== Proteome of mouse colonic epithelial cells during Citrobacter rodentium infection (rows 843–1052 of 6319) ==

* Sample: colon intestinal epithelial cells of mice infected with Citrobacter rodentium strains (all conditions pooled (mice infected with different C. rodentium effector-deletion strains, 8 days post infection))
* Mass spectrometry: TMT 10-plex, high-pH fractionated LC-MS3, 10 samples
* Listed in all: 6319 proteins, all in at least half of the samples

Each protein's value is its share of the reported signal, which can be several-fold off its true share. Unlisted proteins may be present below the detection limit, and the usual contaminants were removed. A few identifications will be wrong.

Zinc finger CCHC domain-containing protein 8 (Zcchc8) [Q9CYA6]: 0.029%; Cytochrome b5 type B (Cyb5b) [Q9CQX2]: 0.029%; Nipped-B-like protein (Nipbl) [Q6KCD5]: 0.029%; Tubulin alpha-4A chain (Tuba4a) [P68368]: 0.029%; CMP-N-acetylneuraminate-beta-galactosamide-alpha-2,3-sialyltransferase 4 (St3gal4) [Q91Y74]: 0.029%; Tricarboxylate transport protein, mitochondrial (Slc25a1) [Q8JZU2]: 0.029%; A-kinase anchor protein 13 (Akap13) [E9Q394]: 0.029%; Alpha-(1,6)-fucosyltransferase (Fut8) [Q9WTS2]: 0.029%; UTP--glucose-1-phosphate uridylyltransferase (Ugp2) [Q91ZJ5]: 0.029%; Dolichyl-diphosphooligosaccharide--protein glycosyltransferase subunit STT3B (Stt3b) [Q3TDQ1]: 0.029%; Arylacetamide deacetylase (Aadac) [Q99PG0]: 0.029%; Myristoylated alanine-rich C-kinase substrate (Marcks) [P26645]: 0.029%; Methylcrotonoyl-CoA carboxylase subunit alpha, mitochondrial (Mccc1) [Q99MR8]: 0.029%; Heterogeneous nuclear ribonucleoprotein F (Hnrnpf) [Q9Z2X1]: 0.029%; Alpha-2-macroglobulin receptor-associated protein (Lrpap1) [P55302]: 0.029%; Large ribosomal subunit protein eL27 (Rpl27) [P61358]: 0.029%; Pleiotropic regulator 1 (Plrg1) [Q922V4]: 0.029%; Protein OS-9 (Os9) [Q8K2C7]: 0.029%; U4/U6 small nuclear ribonucleoprotein Prp3 (Prpf3) [Q922U1]: 0.029%; La-related protein 1 (Larp1) [Q6ZQ58]: 0.029%; Probable ATP-dependent RNA helicase DDX6 (Ddx6) [P54823]: 0.029%; NADH dehydrogenase [ubiquinone] 1 alpha subcomplex assembly factor 4 (Ndufaf4) [Q9D1H6]: 0.029%; Mitochondrial 2-oxoglutarate/malate carrier protein (Slc25a11) [Q9CR62]: 0.029%; Glutamine--tRNA ligase (Qars1) [Q8BML9]: 0.029%; Interleukin enhancer-binding factor 3 (Ilf3) [Q9Z1X4]: 0.028%; 182 kDa tankyrase-1-binding protein (Tnks1bp1) [P58871]: 0.028%; Interleukin enhancer-binding factor 2 (Ilf2) [Q9CXY6]: 0.028%; Ras-related protein Rab-1B (Rab1b) [Q9D1G1]: 0.028%.
Chloride channel protein 2 (Clcn2) [Q9R0A1]: 0.028%; UDP-glucuronosyltransferase 1A7 (Ugt1a7) [Q6ZQM8]: 0.028%; U4/U6 small nuclear ribonucleoprotein Prp4 (Prpf4) [Q9DAW6]: 0.028%; Hsc70-interacting protein (St13) [Q99L47]: 0.028%; Protein transport protein Sec61 subunit alpha isoform 1 (Sec61a1) [P61620]: 0.028%; U3 small nucleolar RNA-associated protein 14 homolog A (Utp14a) [Q640M1]: 0.028%; Carboxylesterase 1D (Ces1d) [Q8VCT4]: 0.028%; NLR family member X1 (Nlrx1) [Q3TL44]: 0.028%; Lipid droplet-associated hydrolase (Ldah) [Q8BVA5]: 0.028%; Poly(U)-binding-splicing factor PUF60 (Puf60) [Q3UEB3]: 0.028%; Ras GTPase-activating protein-binding protein 1 (G3bp1) [P97855]: 0.028%; Vacuolar protein sorting-associated protein 4B (Vps4b) [P46467]: 0.028%; Endosome/lysosome-associated apoptosis and autophagy regulator 1 (Elapor1) [A2AFS3]: 0.028%; Guanylyl cyclase C (Gucy2c) [Q3UWA6]: 0.028%; Protein FAM83H (Fam83h) [Q148V8]: 0.028%; 11-beta-hydroxysteroid dehydrogenase type 2 (Hsd11b2) [P51661]: 0.028%; Small ribosomal subunit protein uS5m (Mrps5) [Q99N87]: 0.028%; UDP-N-acetylglucosamine--peptide N-acetylglucosaminyltransferase 110 kDa subunit (Ogt) [Q8CGY8]: 0.028%; Protein FAM3B (Fam3b) [Q9D309]: 0.028%; Golgi-resident adenosine 3',5'-bisphosphate 3'-phosphatase (Bpnt2) [Q80V26]: 0.028%; Clathrin light chain B (Cltb) [Q6IRU5]: 0.028%; Eukaryotic translation initiation factor 3 subunit B (Eif3b) [Q8JZQ9]: 0.028%; Ribonuclease inhibitor (Rnh1) [Q91VI7]: 0.028%; Insulin-degrading enzyme (Ide) [Q9JHR7]: 0.028%; 4-trimethylaminobutyraldehyde dehydrogenase (Aldh9a1) [Q9JLJ2]: 0.028%; Far upstream element-binding protein 1 (Fubp1) [Q91WJ8]: 0.028%; Cleavage and polyadenylation specificity factor subunit 1 (Cpsf1) [Q9EPU4]: 0.028%; Protein SEC13 homolog (Sec13) [Q9D1M0]: 0.028%.
Beta-hexosaminidase subunit beta (Hexb) [P20060]: 0.028%; Large ribosomal subunit protein mL41 (Mrpl41) [Q9CQN7]: 0.027%; Translocation protein SEC62 (Sec62) [Q8BU14]: 0.027%; Ferrochelatase, mitochondrial (Fech) [P22315]: 0.027%; RNA-binding protein 10 (Rbm10) [Q99KG3]: 0.027%; General transcription factor 3C polypeptide 1 (Gtf3c1) [Q8K284]: 0.027%; Bifunctional 3'-phosphoadenosine 5'-phosphosulfate synthase 2 (Papss2) [O88428]: 0.027%; WD40 repeat-containing protein SMU1 (Smu1) [Q3UKJ7]: 0.027%; Peptidyl-prolyl cis-trans isomerase FKBP8 (Fkbp8) [O35465]: 0.027%; Pyruvate dehydrogenase protein X component, mitochondrial (Pdhx) [Q8BKZ9]: 0.027%; Ankyrin-3 (Ank3) [G5E8K5]: 0.027%; Protein kinase C and casein kinase substrate in neurons protein 2 (Pacsin2) [Q9WVE8]: 0.027%; NADH dehydrogenase [ubiquinone] 1 subunit C2 (Ndufc2) [Q9CQ54]: 0.027%; Heat shock protein beta-1 (Hspb1) [P14602]: 0.027%; Complement C3 (C3) [P01027]: 0.027%; Serine/threonine-protein phosphatase 2A 65 kDa regulatory subunit A alpha isoform (Ppp2r1a) [Q76MZ3]: 0.027%; Heat shock protein 105 kDa (Hsph1) [Q61699]: 0.027%; Wings apart-like protein homolog (Wapl) [Q65Z40]: 0.027%; Acid ceramidase (Asah1) [Q9WV54]: 0.027%; Casein kinase I isoform alpha (Csnk1a1) [Q8BK63]: 0.027%; Puromycin-sensitive aminopeptidase (Npepps) [Q11011]: 0.027%; E3 ubiquitin-protein ligase DTX3L (Dtx3l) [Q3UIR3]: 0.027%; Large ribosomal subunit protein mL50 (Mrpl50) [Q8VDT9]: 0.027%; AT-rich interactive domain-containing protein 1A (Arid1a) [A2BH40]: 0.027%; Cofilin-1 (Cfl1) [P18760]: 0.027%; E3 ubiquitin-protein ligase TRIM31 (Trim31) [Q8R0K2]: 0.027%; Dipeptidyl peptidase 1 (Ctsc) [P97821]: 0.027%; Rho GTPase-activating protein 1 (Arhgap1) [Q5FWK3]: 0.027%.
Large ribosomal subunit protein eL29 (Rpl29) [P47915]: 0.027%; Outer membrane protein A (ompA) [D2TS87] from Citrobacter rodentium: 0.027%; 17S U2 SnRNP complex component HTATSF1 (Htatsf1) [Q8BGC0]: 0.027%; Small nuclear ribonucleoprotein Sm D2 (Snrpd2) [P62317]: 0.027%; Amine oxidase [flavin-containing] B (Maob) [Q8BW75]: 0.027%; Signal recognition particle subunit SRP68 (Srp68) [Q8BMA6]: 0.027%; Threonine--tRNA ligase, mitochondrial (Tars2) [Q3UQ84]: 0.027%; Small ribosomal subunit protein eS12 (Rps12) [P63323]: 0.027%; Large ribosomal subunit protein mL65 (Mrps30) [Q9D0G0]: 0.027%; Glutathione S-transferase omega-1 (Gsto1) [O09131]: 0.027%; Extended synaptotagmin-2 (Esyt2) [Q3TZZ7]: 0.027%; Small ribosomal subunit protein uS17 (Rps11) [P62281]: 0.027%; ATP-dependent RNA helicase DDX19A (Ddx19a) [Q61655]: 0.027%; Asparagine--tRNA ligase, cytoplasmic (Nars1) [Q8BP47]: 0.027%; Luc7-like protein 3 (Luc7l3) [Q5SUF2]: 0.027%; Methylcrotonoyl-CoA carboxylase beta chain, mitochondrial (Mccc2) [Q3ULD5]: 0.027%; Deoxynucleoside triphosphate triphosphohydrolase SAMHD1 (Samhd1) [Q60710]: 0.027%; Transcription factor A, mitochondrial (Tfam) [P40630]: 0.027%; NADH dehydrogenase [ubiquinone] 1 alpha subcomplex assembly factor 2 (Ndufaf2) [Q59J78]: 0.027%; Golgi resident protein GCP60 (Acbd3) [Q8BMP6]: 0.026%; Actin-related protein 2 (Actr2) [P61161]: 0.026%; ATP synthase F(0) complex subunit g, mitochondrial (Atp5mg) [Q9CPQ8]: 0.026%; Fibronectin type-III domain-containing protein 3A (Fndc3a) [Q8BX90]: 0.026%; Eukaryotic translation initiation factor 3 subunit C (Eif3c) [Q8R1B4]: 0.026%; 2'-5'-oligoadenylate synthase 1A (Oas1a) [P11928]: 0.026%; V-type proton ATPase catalytic subunit A (Atp6v1a) [P50516]: 0.026%; Mitochondrial carnitine/acylcarnitine carrier protein (Slc25a20) [Q9Z2Z6]: 0.026%; Charged multivesicular body protein 4b (Chmp4b) [Q9D8B3]: 0.026%.
Crooked neck-like protein 1 (Crnkl1) [P63154]: 0.026%; Ribosomal protein S6 kinase alpha-1 (Rps6ka1) [P18653]: 0.026%; Heat shock 70 kDa protein 1B (Hspa1b) [P17879]: 0.026%; RNA-binding protein 39 (Rbm39) [Q8VH51]: 0.026%; Ornithine aminotransferase, mitochondrial (Oat) [P29758]: 0.026%; Calcium uptake protein 2, mitochondrial (Micu2) [Q8CD10]: 0.026%; U2 small nuclear ribonucleoprotein A' (Snrpa1) [P57784]: 0.026%; Tax1-binding protein 1 homolog (Tax1bp1) [Q3UKC1]: 0.026%; 26S proteasome non-ATPase regulatory subunit 1 (Psmd1) [Q3TXS7]: 0.026%; Breast carcinoma-amplified sequence 1 homolog (Bcas1) [Q80YN3]: 0.026%; Elongation factor 1-beta (Eef1b) [O70251]: 0.026%; ADP-ribosylation factor GTPase-activating protein 3 (Arfgap3) [Q9D8S3]: 0.026%; ATP synthase F(1) complex subunit delta, mitochondrial (Atp5f1d) [Q9D3D9]: 0.026%; Thiosulfate sulfurtransferase (Tst) [P52196]: 0.026%; Large ribosomal subunit protein uL16 (Rpl10) [Q6ZWV3]: 0.026%; Heterogeneous nuclear ribonucleoprotein L-like (Hnrnpll) [Q921F4]: 0.026%; Estradiol 17-beta-dehydrogenase 2 (Hsd17b2) [P51658]: 0.026%; WW domain-binding protein 11 (Wbp11) [Q923D5]: 0.026%; Zinc finger protein 638 (Znf638) [Q61464]: 0.026%; Large ribosomal subunit protein eL42 (Rpl36a) [P83882]: 0.026%; Cingulin-like protein 1 (Cgnl1) [Q6AW69]: 0.026%; 14-3-3 protein eta (Ywhah) [P68510]: 0.026%; Nuclear pore glycoprotein p62 (Nup62) [Q63850]: 0.026%; Phenylalanine--tRNA ligase beta subunit (Farsb) [Q9WUA2]: 0.026%; Mitochondrial import inner membrane translocase subunit TIM50 (Timm50) [Q9D880]: 0.026%; Nuclear pore complex protein Nup50 (Nup50) [Q9JIH2]: 0.025%; Histone deacetylase 1 (Hdac1) [O09106]: 0.025%; Integrin alpha-3 (Itga3) [Q62470]: 0.025%.
Transmembrane emp24 domain-containing protein 9 (Tmed9) [Q99KF1]: 0.025%; AP-2 complex subunit alpha-2 (Ap2a2) [P17427]: 0.025%; Iron-sulfur clusters transporter ABCB7, mitochondrial (Abcb7) [Q61102]: 0.025%; Serine/arginine repetitive matrix protein 1 (Srrm1) [Q52KI8]: 0.025%; Alpha-N-acetylgalactosaminidase (Naga) [Q9QWR8]: 0.025%; Torsin-1A-interacting protein 1 (Tor1aip1) [Q921T2]: 0.025%; Mannosyl-oligosaccharide glucosidase (Mogs) [Q80UM7]: 0.025%; Protein phosphatase 1 regulatory subunit 12A (Ppp1r12a) [Q9DBR7]: 0.025%; ATP-binding cassette sub-family F member 2 (Abcf2) [Q99LE6]: 0.025%; Msx2-interacting protein (Spen) [Q62504]: 0.025%; Oxysterol-binding protein 1 (Osbp) [Q3B7Z2]: 0.025%; Small G protein signaling modulator 3 (Sgsm3) [Q8VCZ6]: 0.025%; Ras suppressor protein 1 (Rsu1) [Q01730]: 0.025%; Transgelin-2 (Tagln2) [Q9WVA4]: 0.025%; Regulator of chromosome condensation (Rcc1) [Q8VE37]: 0.025%; E3 ubiquitin-protein ligase UBR4 (Ubr4) [A2AN08]: 0.025%; MKI67 FHA domain-interacting nucleolar phosphoprotein (Nifk) [Q91VE6]: 0.025%; Isopentenyl-diphosphate Delta-isomerase 1 (Idi1) [P58044]: 0.025%; Guanine nucleotide-binding protein-like 3 (Gnl3) [Q8CI11]: 0.025%; Annexin A3 (Anxa3) [O35639]: 0.025%; Cytokine-like nuclear factor N-PAC (Glyr1) [Q922P9]: 0.025%; Sorcin (Sri) [Q6P069]: 0.025%; Endoplasmic reticulum junction formation protein lunapark (Lnpk) [Q7TQ95]: 0.025%; Elongation factor 1-delta (Eef1d) [P57776]: 0.025%; Tropomyosin alpha-4 chain (Tpm4) [Q6IRU2]: 0.025%; Lamina-associated polypeptide 2, isoforms alpha/zeta (Tmpo) [Q61033]: 0.025%; ELAV-like protein 1 (Elavl1) [P70372]: 0.025%; Hippocalcin-like protein 1 (Hpcal1) [P62748]: 0.025%.
Transcriptional repressor CTCF (Ctcf) [Q61164]: 0.025%; DnaJ homolog subfamily C member 11 (Dnajc11) [Q5U458]: 0.025%; N-acetyllactosaminide beta-1,3-N-acetylglucosaminyltransferase 3 (B3gnt3) [Q5JCS9]: 0.025%; Leucine zipper protein 1 (Luzp1) [Q8R4U7]: 0.025%; 26S proteasome regulatory subunit 6B (Psmc4) [P54775]: 0.025%; Interferon-inducible GTPase 1 (Iigp1) [Q9QZ85]: 0.025%; ATP-dependent RNA helicase DDX18 (Ddx18) [Q8K363]: 0.025%; NPC intracellular cholesterol transporter 2 (Npc2) [Q9Z0J0]: 0.025%; GTP-binding protein 4 (Gtpbp4) [Q99ME9]: 0.025%; Ubiquinone biosynthesis protein COQ9, mitochondrial (Coq9) [Q8K1Z0]: 0.025%; Probable leucine--tRNA ligase, mitochondrial (Lars2) [Q8VDC0]: 0.025%; Protein S100-A10 (S100a10) [P08207]: 0.025%; Ribosomal protein S6 kinase alpha-3 (Rps6ka3) [P18654]: 0.025%; Eukaryotic translation initiation factor 2 subunit 1 (Eif2s1) [Q6ZWX6]: 0.025%; Reticulocalbin-2 (Rcn2) [Q8BP92]: 0.025%; Vacuolar protein sorting-associated protein 35 (Vps35) [Q9EQH3]: 0.025%; D-glutamate cyclase, mitochondrial (Dglucy) [Q8BH86]: 0.025%; Small ribosomal subunit protein mS26 (Mrps26) [Q80ZS3]: 0.025%; AP-2 complex subunit mu (Ap2m1) [P84091]: 0.025%; High mobility group nucleosome-binding domain-containing protein 5 (Hmgn5) [Q9JL35]: 0.025%; Protein S100-A14 (S100a14) [Q9D2Q8]: 0.025%; Phosphomannomutase 2 (Pmm2) [Q9Z2M7]: 0.025%; Collagen alpha-1(XII) chain (Col12a1) [Q60847]: 0.024%; Splicing factor U2AF 65 kDa subunit (U2af2) [P26369]: 0.024%; Leucine-rich repeat flightless-interacting protein 2 (Lrrfip2) [Q91WK0]: 0.024%; FAST kinase domain-containing protein 4 (Tbrg4) [Q91YM4]: 0.024%; Nicastrin (Ncstn) [P57716]: 0.024%; 2',3'-cyclic-nucleotide 3'-phosphodiesterase (Cnp) [P16330]: 0.024%.
T-complex protein 1 subunit epsilon (Cct5) [P80316]: 0.024%; Envoplakin (Evpl) [Q9D952]: 0.024%; Large ribosomal subunit protein mL46 (Mrpl46) [Q9EQI8]: 0.024%; Disintegrin and metalloproteinase domain-containing protein 10 (Adam10) [O35598]: 0.024%; 26S proteasome non-ATPase regulatory subunit 3 (Psmd3) [P14685]: 0.024%; Cytosolic 5'-nucleotidase 3A (Nt5c3a) [Q9D020]: 0.024%; cGMP-dependent 3',5'-cyclic phosphodiesterase (Pde2a) [Q922S4]: 0.024%; Actin-related protein 2/3 complex subunit 2 (Arpc2) [Q9CVB6]: 0.024%; Pericentriolar material 1 protein (Pcm1) [Q9R0L6]: 0.024%; Serum paraoxonase/lactonase 3 (Pon3) [Q62087]: 0.024%; Double-strand-break repair protein rad21 homolog (Rad21) [Q61550]: 0.024%; Prominin-1 (Prom1) [O54990]: 0.024%; Dehydrogenase/reductase SDR family member 1 (Dhrs1) [Q99L04]: 0.024%; Mitochondrial Rho GTPase 2 (Rhot2) [Q8JZN7]: 0.024%.